Title: KLK14 (Kallikrein-14) in Homo sapiens [Q9P0G3]

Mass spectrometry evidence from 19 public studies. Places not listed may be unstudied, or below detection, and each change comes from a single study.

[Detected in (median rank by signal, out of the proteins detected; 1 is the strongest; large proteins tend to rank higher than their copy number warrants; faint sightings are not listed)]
- epidermis of skin equivalent — rank 630 of 3700 (1 study)
- saliva (microbial community with Homo sapiens) — rank 440 of 1200 (2 studies, 340 to 530)
- stratum corneum — rank 860 of 3500 (1 study)
- uterine fluid — rank 760 of 2400 (1 study)
- skin — rank 990 of 3700 (3 studies, 450 to 2500)
- NCI-H660 cells — rank 1600 of 9500 (1 study)
- sweat — rank 560 of 920 (2 studies, 540 to 570)
- saliva — rank 530 of 780 (2 studies, 510 to 540)
- amniotic fluid — rank 1200 of 1800 (1 study)
- lung — rank 2900 of 8800 (1 study)
- craniopharyngioma — rank 2600 of 5300 (1 study)
- head and neck squamous cell carcinoma tumor — rank 3700 of 9200 (1 study)

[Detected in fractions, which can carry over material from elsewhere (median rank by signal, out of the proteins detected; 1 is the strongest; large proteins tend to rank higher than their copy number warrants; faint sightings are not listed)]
- skin, amyloid fibril extract — rank 180 of 1900 (1 study)

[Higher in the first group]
- primary normal human bronchial epithelial cells (NHBE) grown in culture | DZNep vs vehicle, SARS-CoV infected | 4.3-fold (n=6)
- primary normal human bronchial epithelial cells (NHBE) grown in culture | DZNep vs vehicle, SARS-CoV-2 infected | 3.4-fold (n=6)
- skin tape strips from adults with moderate-to-severe atopic dermatitis, abrocitinib arm | abrocitinib 4 weeks vs before treatment, lesional skin | 1.8-fold (n=11)
- human SW1222 colorectal cancer cells | hypoxia vs normoxia, both at pH 6.4 | 1.8-fold (n=3)